## Interstitial collagenase (MMP1), Homo sapiens

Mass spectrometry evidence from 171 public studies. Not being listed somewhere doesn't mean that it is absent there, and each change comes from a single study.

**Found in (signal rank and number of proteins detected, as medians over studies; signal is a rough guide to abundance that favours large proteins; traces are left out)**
  endothelial colony forming cells	rank 140 of 8300 (1 study)
  MDA-MB-435 cells	rank 130 of 2000 (1 study)
  WM239A cells	rank 400 of 7200 (1 study)
  gingival fibroblasts (Homo sapiens with Human alphaherpesvirus 1)	rank 340 of 5200 (1 study)
  HCA2 fibroblasts	rank 270 of 2000 (1 study)
  articular cartilage	rank 520 of 3800 (2 studies, 380 to 650)
  ES-2 cells	rank 590 of 4800 (1 study)
  wound fluid	rank 240 of 750 (1 study)
  metastatic pancreatic ductal adenocarcinoma tumor	rank 770 of 7000 (1 study)
  synovial fluid	rank 250 of 490 (1 study)
  lung endothelial cells	rank 1200 of 8500 (1 study)
  skin dermal-epidermal junction	rank 380 of 920 (1 study)
  mural thrombus	rank 530 of 1700 (1 study)
  143B cells	rank 920 of 4500 (1 study)
  placenta barrier model	rank 1200 of 7000 (1 study)
  Ewing sarcoma cells	rank 1300 of 7300 (1 study)
  bile	rank 780 of 2000 (2 studies, 710 to 850)
  aortic endothelial cells	rank 1700 of 8600 (1 study)
  intervertebral disc (Homo sapiens with Mycobacterium tuberculosis)	rank 720 of 1400 (1 study)
  lung	rank 2000 of 9800 (2 studies, 800 to 3100)
  colon	rank 1500 of 5800 (2 studies, 930 to 2100)
  BJ-5ta cells	rank 1600 of 6400 (1 study)
  endothelial cells	rank 1300 of 4300 (1 study)
  head and neck squamous cell carcinoma tumor	rank 2000 of 9200 (1 study)
  bone marrow leukemic blasts	rank 1000 of 2200 (1 study)
  coronary artery smooth muscle cells	rank 1500 of 4000 (1 study)
  blood serum	rank 850 of 1300 (1 study)
  skin fibroblasts	rank 1600 of 4500 (3 studies, 1400 to 2400)
  SCaBER cells	rank 1800 of 5400 (1 study)
  pancreatic duct-like organoids	rank 1800 of 5000 (2 studies, 1200 to 2400)
  cardiac endothelial cells	rank 2300 of 8400 (1 study)
  coronary artery endothelial cells	rank 1800 of 4800 (2 studies, 1400 to 2200)
  brain endothelial cells	rank 2400 of 8500 (1 study)
  organotypic epidermis	rank 2200 of 6700 (1 study)
  1BR3-hTERT cells	rank 2300 of 7400 (1 study)
  MDA-MB-231 cells	rank 1900 of 4900 (7 studies, 100 to 5100)
  HFF-1 cells (Homo sapiens with Monkeypox virus)	rank 1500 of 3000 (1 study)
  blood outgrowth endothelial cells	rank 2500 of 8300 (1 study)
  oral squamous cell carcinoma	rank 1900 of 4600 (1 study)
  foreskin fibroblasts	rank 2000 of 4800 (1 study)
  umbilical vein endothelial cells	rank 2200 of 5900 (3 studies, 1500 to 2400)
  HFF-1 cells	rank 1800 of 3500 (2 studies, 1500 to 2100)
  cartilage chondrocytes	rank 1700 of 3100 (1 study)
  dermal fibroblasts	rank 2400 of 5800 (6 studies, 360 to 4400)
  pancreatic tumor	rank 2900 of 8200 (2 studies, 1400 to 4400)
  tumor interstitial fluid	rank 1500 of 2200 (1 study)
  ECRF24 cells	rank 1900 of 3300 (1 study)
  luminal progenitor cells	rank 2500 of 5800 (1 study)
  kidney endothelial cells	rank 3100 of 8500 (1 study)
  brain microvascular endothelial cells	rank 2700 of 6500 (2 studies, 1800 to 3700)
  HFF-1 cells (Homo sapiens with Human betaherpesvirus 5)	rank 2500 of 5100 (1 study)
  choroid plexus organoids	rank 2800 of 6300 (1 study)
  colon organoids	rank 3000 of 7500 (1 study)
  HUVEC	rank 2800 of 6500 (5 studies, 420 to 3900)
  osteosarcoma cells	rank 3000 of 7100 (1 study)
  bronchial epithelial cells (Homo sapiens with Severe acute respiratory syndrome coronavirus 2)	rank 2700 of 5400 (1 study)
  A2780 cells	rank 2600 of 4900 (1 study)
  bone marrow mesenchymal stem cells	rank 3300 of 7100 (1 study)
  liver sinusoidal endothelial cells	rank 3400 of 6800 (1 study)
  PSN1 cells	rank 3900 of 8900 (1 study)
  lung microvascular endothelial cells	rank 2800 of 4600 (1 study)
  HFF cells infected with parasites (Toxoplasma gondii with Homo sapiens)	rank 2600 of 4000 (1 study)
  carotid atherosclerotic plaque	rank 2800 of 4400 (1 study)
  exocrine pancreas parenchyma	rank 3300 of 5900 (1 study)
  cardiac fibroblasts	rank 2700 of 3900 (1 study)
  bronchial epithelial cells (Homo sapiens with Severe acute respiratory syndrome-related coronavirus)	rank 3400 of 5400 (1 study)
  EA.hy926 cells	rank 4200 of 7900 (2 studies, 3800 to 4500)
  TIG-3 cells	rank 4000 of 6700 (1 study)
  liver endothelial cells	rank 4600 of 8400 (1 study)
  DKFZ-BT66 cells	rank 3900 of 5700 (1 study)
  peripheral blood mononuclear cells	rank 4200 of 6600 (1 study)
  colon goblet cells	rank 4500 of 6800 (1 study)
  mesangial cells	rank 4600 of 6800 (1 study)
  SK-MEL-28 cells	rank 6700 of 11000 (1 study)
  colorectal tumor	rank 6600 of 10000 (1 study)

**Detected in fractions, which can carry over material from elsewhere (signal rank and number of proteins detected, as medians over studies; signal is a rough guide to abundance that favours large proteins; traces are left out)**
  HS-5 cells, culture medium	rank 1 of 1900 (1 study)
  U937-derived macrophages, culture medium	rank 1 of 180 (1 study)
  adipose-derived mesenchymal stromal cells, culture medium	rank 6 of 880 (3 studies, 4 to 120)
  brain microvascular endothelial cells, extracellular vesicles	rank 9 of 1500 (1 study)
  HUVEC, culture medium	rank 14 of 3100 (1 study)
  mesenchymal progenitors, culture medium	rank 5 of 190 (1 study)
  WI-26 fibroblasts, culture medium	rank 26 of 2000 (1 study)
  cancer-associated myofibroblasts, culture medium	rank 19 of 1000 (1 study)
  colorectal cancer organoids, culture medium	rank 39 of 3700 (1 study)
  dermal fibroblasts, culture medium	rank 20 of 540 (3 studies, 2 to 98)
  cancer-associated fibroblasts, culture medium	rank 61 of 4100 (1 study)
  osteochondral explant culture medium, culture medium	rank 21 of 450 (1 study)
  HPDE cells, culture medium	rank 55 of 2000 (1 study)
  endometrial stromal cells, culture medium	rank 31 of 620 (1 study)
  Caco-2 cells, culture medium	rank 77 of 2200 (1 study)
  mesenchymal stem cells, culture medium	rank 51 of 950 (1 study)
  adipose-derived stem cells, culture medium	rank 46 of 700 (1 study)
  articular cartilage explants, culture medium	rank 40 of 460 (1 study)
  IMR-90 cells, culture medium	rank 34 of 270 (1 study)
  keratinocytes, culture medium	rank 98 of 1600 (1 study)
  T98G cells, culture medium	rank 62 of 450 (1 study)
  vascular smooth muscle cells, extracellular vesicles	rank 80 of 740 (1 study)
  bone marrow mesenchymal stem cells, culture medium	rank 95 of 870 (1 study)
  engineered vascular tissue, ECM-enriched extract (guanidine)	rank 300 of 7800 (1 study)
  dental pulp stem cells, culture medium	rank 170 of 2300 (1 study)
  MIA PaCa-2 cells, culture medium	rank 180 of 2500 (1 study)
  HUVEC, extracellular matrix deposit	rank 160 of 1700 (1 study)
  adipose-derived mesenchymal stem cells, culture medium	rank 63 of 270 (1 study)
  lung cancer cell lines, culture medium	rank 250 of 4100 (1 study)
  3D bone model, culture medium	rank 200 of 2300 (1 study)
  fibroblasts, culture medium	rank 96 of 510 (2 studies, 51 to 140)
  HaCaT cells, culture medium	rank 160 of 1100 (3 studies, 120 to 230)
  ASC52telo cells, extracellular vesicles	rank 290 of 3700 (1 study)
  HNSCC cell lines, culture medium	rank 260 of 3000 (1 study)
  iPSC-derived cardiomyocytes, culture medium	rank 200 of 1500 (1 study)
  pancreatic cancer cell lines, culture medium	rank 290 of 2900 (2 studies, 69 to 510)
  LN-18 cells, culture medium	rank 130 of 510 (1 study)
  breast fibroblasts, extracellular vesicles	rank 290 of 1900 (1 study)
  iPSC-derived cardiac fibroblast matrix, decellularized extracellular matrix	rank 530 of 5700 (1 study)
  endothelial cells, extracellular vesicles	rank 240 of 1100 (1 study)
  BxPC-3 cells, culture medium	rank 390 of 2600 (1 study)
  breast cancer bone metastatic cells, Dact1 condensates	rank 260 of 1100 (1 study)
  bone marrow mesenchymal stromal cells, culture medium	rank 360 of 1900 (1 study)
  H1975 cells, culture medium	rank 280 of 1200 (1 study)
  IMR-90 cells, lysosomes	rank 300 of 1300 (1 study)
  RKO cells, culture medium	rank 400 of 2200 (1 study)
  SUIT-2 cells, culture medium	rank 380 of 1900 (1 study)
  MDA-MB-231 cells, culture medium	rank 470 of 2700 (3 studies, 220 to 560)
  MDA-MB-231 cells, extracellular vesicles	rank 350 of 1300 (2 studies, 150 to 550)
  bronchial epithelial cells, mucus	rank 680 of 4000 (1 study)
  pancreatic stellate cells, culture medium	rank 500 of 2100 (1 study)
  stem cells from human exfoliated deciduous teeth, culture medium	rank 500 of 2100 (1 study)
  engineered vascular tissue, soluble extract	rank 1000 of 8100 (1 study)
  nasal epithelial cells, mucus	rank 1200 of 4000 (1 study)

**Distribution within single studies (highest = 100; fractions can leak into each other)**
  thyroid cancer cells 100, pleura cancer cell lines 10, skin cancer cell lines 3, liver cancer cell lines 2, down to central nervous system cancer cell lines 1
  MDA-MB-231 cells 100, MDA-MB-453 cells 17, HCC1599 cells 16, HCC1937 cells 16, down to HCC2157 cells 14
  HUVEC 100
  HLE cells 100, HLF cells 47, Hep3B cells 1, HuH-6 cells 1
  HLE cells 100, HLF cells 47, Hep3B cells 1, Huh-6 cells 1
  ES-2 cells 100, A2780 cells 29, JHOC-5 cells 2
  fractions of MDA-MB-231 cells: small extracellular vesicles 100, motile vesicles 79, blebbisomes 21, large extracellular vesicles 7

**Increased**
  inflammatory cytokines (TNF-alpha, IL-6, sIL-6R) vs untreated [culture medium of human articular cartilage explants]: 85-fold (n=3, technical repeats)
  cytokines plus injury vs untreated [culture medium of human articular cartilage explants]: 34-fold (n=3, technical repeats)
  SARS-CoV infection vs mock, both vehicle-treated [primary normal human bronchial epithelial cells (NHBE) grown in culture]: 3.7-fold (n=6)
  SARS-CoV-2 infection vs mock, both vehicle-treated [primary normal human bronchial epithelial cells (NHBE) grown in culture]: 7-fold (n=6)
  colon tumour vs non-tumour mucosa [extracellular vesicles isolated from the interstitium of human colon tissue]: 12-fold (n=10)
  1% O2 vs 20% O2 for 7 days [primary human coronary artery endothelial cells cultured for 7 days]: 2-fold (n=5)
  STM METTL3 inhibitor vs DMSO [secreted proteins in conditioned medium of cultured human cells]: 2.3-fold (n=4)
  leader vs follower subpopulation [conditioned medium of human H1299 leader subpopulation cells vs conditioned medium of human H1299 follower subpopulation cells]: 36-fold (n=4)
  P2 + P5 peptides vs untreated [secreted proteins in serum-free culture supernatant of primary human dermal fibroblasts]: 1.8-fold (n=3)
  embryoid body differentiation vs undifferentiated stem cells [embryoid bodies differentiated from human H9 embryonic stem cells vs human H9 embryonic stem cells]: 1.4-fold (n=3)
  10 uM niclosamide vs DMSO [human foreskin fibroblasts (HFF)]: quantified only in Niclosamide 10 (n=3, technical repeats)
  HSV-1 infection 72 h vs 0 h [human gingival fibroblasts cultured in vitro]: 1.7-fold (n=3)
  testosterone, follistatin and myokine cocktail combined vs untreated [human embryonic stem cell-derived skeletal muscle myotubes (GENEA016 line) differentiated in culture]: 2.4-fold (n=3)
  follistatin vs untreated [human embryonic stem cell-derived skeletal muscle myotubes (GENEA016 line) differentiated in culture]: 1.8-fold (n=3)
  HCMV infection (48 h) vs mock, in wild-type cells [human HFF-1 foreskin fibroblasts]: 3.2-fold (n=4)
  HCMV infection (48 h) vs mock, in ZAP knockout cells [human HFF-1 foreskin fibroblasts]: 2.2-fold (n=4)
  HCMV infection (72 h) vs mock, in ZAP knockout cells [human HFF-1 foreskin fibroblasts]: 3.5-fold (n=4)
  elesclomol with CuCl2 vs vehicle (DMSO) [human HT-1080 fibrosarcoma cells]: 2-fold (n=3)
  ADAM15 siRNA knockdown vs non-targeting control siRNA [serum-free conditioned medium of human HTB94 chondrosarcoma cells]: 2.6-fold (n=3)
  hydrogen peroxide (2 h, lysed 24 h later) vs untreated [proliferative early-passage human IMR90 lung fibroblasts]: 3.5-fold (n=3)
  aneurysm tissue without thrombus vs control aorta [infrarenal abdominal aorta tissue from human adults]: 28-fold (n=5)
  LPS (24 h) vs unstimulated [human iPSC-derived macrophages (KOLF2 line) differentiated in culture]: 4.3-fold (n=3)
  erdafitinib-resistant vs parental [human JMSU1 bladder cancer cells]: quantified only in resistant (n=3)
  lung tumor vs normal tumor-adjacent tissue [lung tissue of non-small cell lung cancer patients]: 4.9-fold (n=25)
  A-83-01 vs no inhibitor, both with TGFb [human LX2 hepatic stellate cells]: 3.7-fold (n=3)
  FGF2 (24 h) vs control [human MCF-7 breast cancer cells]: quantified only in FGF2 24 h (n=3)
  FGF4 (24 h) vs control [human MCF-7 breast cancer cells]: quantified only in FGF4 24 h (n=3)
  palbociclib (7 days) vs DMSO, in serum-containing medium [human MDA-MB-231 breast cancer cells]: 4.2-fold (n=2)
  palbociclib (7 days) vs DMSO, serum-free medium for the last 24 h [human MDA-MB-231 breast cancer cells]: 3.8-fold (n=3)
  palbociclib (7 days) vs DMSO [serum-free culture medium of human MDA-MB-231 breast cancer cells]: 2.9-fold (n=3)
  TGFb1 (20 ng/ml, 5 h) vs untreated, both with control siRNA [conditioned medium of immortalized Duchenne muscular dystrophy human myotubes]: 3.9-fold (n=3)
  day 59 duct-like organoids vs day 13 pancreatic progenitors [pancreatic cells differentiated in vitro from human embryonic stem cell line HUES8]: 71-fold (n=3)
  late-stage vs early-stage model [bioprinted 3D vascularized placenta barrier tissue models made from primary human trophoblasts and stroma cells]: 6.1-fold (n=3)
  7 days after wounding vs 1 day after wounding [full-thickness skin biopsies from leg wounds of healthy older adults]: 1.8-fold (n=14)
  periprosthetic joint infection vs non-infectious arthroplasty failure [sonicate fluid from arthroplasty components removed at revision surgery from people]: 1.6-fold (n=24)
  MZ1-resistant vs parental [human SUM159 breast cancer cells]: 15-fold (n=4)
  M2 polarisation (IL-4 and IL-13) vs unpolarised M0 [serum-free conditioned medium from PMA-differentiated human THP-1 macrophages]: 1.7-fold (n=3)
  tRNALeu(TAA) transfection vs no tRNA, both with 100 nM camptothecin [human TOV-112D ovarian cancer cells treated with transfection reagent]: 1.8-fold (n=3)
  laminar shear stress vs static [human umbilical vein endothelial cells (HUVEC) cultured under flow or static conditions]: 1.5-fold (n=4)

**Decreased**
  dexamethasone vs no dexamethasone, both with cytokines [culture medium of human articular cartilage explants]: 11-fold (n=3, technical repeats)
  triple-negative breast tumor vs matched adjacent non-tumor tissue [surgically resected breast tissue from patients with triple-negative breast cancer]: 4.4-fold (n=9)
  FBL knockdown vs scrambled control, 48 h [cultured human cells]: 1.9-fold (n=3)
  FBL knockdown vs scrambled control, 96 h [cultured human cells]: 2.1-fold (n=3)
  replicative senescent vs proliferative [NP-40-insoluble fraction of human IMR90 lung fibroblasts]: 2.1-fold (n=4)
  replicative senescent vs proliferative [NP-40-soluble fraction of human IMR90 lung fibroblasts]: 2.5-fold (n=4)
  replicative senescent vs proliferative, both ATP-supplemented [NP-40-soluble fraction of human IMR90 lung fibroblasts]: 3-fold (n=4)
  replicative senescent vs proliferative [total lysate of human IMR90 lung fibroblasts]: 3.1-fold (n=4)
  Inflachromene (5 days) vs untreated [proliferative early-passage human IMR90 lung fibroblasts]: 1.9-fold (n=3)
  DMAG-17 (3 days) vs untreated [proliferative early-passage human IMR90 lung fibroblasts]: 3.3-fold (n=3)
  serum starvation (0.01% FBS, 1 day) vs complete medium [proliferative early-passage human IMR90 lung fibroblasts]: 1.9-fold (n=3)
  replicative senescence vs proliferative cells [human IMR90 lung fibroblasts]: 1.6-fold (n=4)
  replicative senescence vs proliferative [human IMR90 lung fibroblasts]: 1.6-fold (n=4)
  replicative senescence vs proliferative, both treated with 8 uM Bortezomib for 4 h [human IMR90 lung fibroblasts]: 1.6-fold (n=4)
  iPSC 201B7 vs parental dermal fibroblasts [human induced pluripotent stem cells 201B7 vs human dermal fibroblasts HDF1388 in culture]: quantified only in Fibroblasts (n=3)
  pro-fibrotic conditions (no bFGF, higher seeding density) vs control (bFGF) [decellularized extracellular matrix deposited by iPSC-derived cardiac fibroblasts]: 8.1-fold (n=3)
  TGFb vs serum-free medium alone [human LX2 hepatic stellate cells]: 2.8-fold (n=3)
  TGF-β1 vs untreated [conditioned medium of human LX-2 hepatic stellate cell line]: 10-fold (n=4)
  CPYPP (10 µM, 24 h) vs untreated [human MDA-MB-435 cells]: 2.2-fold (n=2)
  SHP099 vs DMSO [conditioned medium of human pancreatic stellate cells]: 1.8-fold (n=3)
  MVA infection (4 h) vs mock-infected (4 h) [PMA-differentiated human THP-1 macrophages]: 4.8-fold (n=2)
  MVA infection (12 h) vs mock-infected (12 h) [PMA-differentiated human THP-1 macrophages]: 9.4-fold (n=2)
  MVA infection with cytosine arabinoside (12 h) vs mock-infected (12 h) [PMA-differentiated human THP-1 macrophages]: 9.7-fold (n=2)
  M1 polarisation (IFN-γ and LPS) vs unpolarised M0 [serum-free conditioned medium from PMA-differentiated human THP-1 macrophages]: 3.3-fold (n=3)

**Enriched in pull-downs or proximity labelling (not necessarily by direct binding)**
  nanoparticle set A enrichment vs no nanoparticles [human cerebrospinal fluid peptides in the flow-through of mixed-mode anion exchange glycopeptide enrichment]: 6.5-fold (n=2)

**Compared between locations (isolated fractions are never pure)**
  CAF secretome vs colorectal cancer cell secretome [Homo sapiens culture medium]: 1.7-fold higher (n=9)
  P1 subpopulation vs unfractionated bulk sEVs [Homo sapiens cardiac progenitor cells extracellular vesicles]: 2-fold lower (n=4)
  P1 vs P2 subpopulation [small extracellular vesicles from human cardiac progenitor cell cultures, SEC-separated]: 2-fold lower (n=4)
  immortalized HCMEC/D3 cells vs primary HBMVEC [Homo sapiens]: 25-fold lower (n=3)
  HUVECs vs iPSCs [Homo sapiens]: quantified only in HUVEC (n=3)